Triticum aestivum LOC123182113, NmrA-like domain-containing protein [A0A3B5ZXZ8]

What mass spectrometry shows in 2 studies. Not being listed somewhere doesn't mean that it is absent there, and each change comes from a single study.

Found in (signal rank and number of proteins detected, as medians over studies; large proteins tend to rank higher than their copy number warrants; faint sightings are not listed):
leaf — no. 320 of 4100 (1 study)
root — no. 550 of 6100 (1 study)

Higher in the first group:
leaves of hydroponically grown wheat seedlings (cultivar Leningradskaya 6); drought (20% PEG-6000, 8 days) vs control: 1.5x (n=3)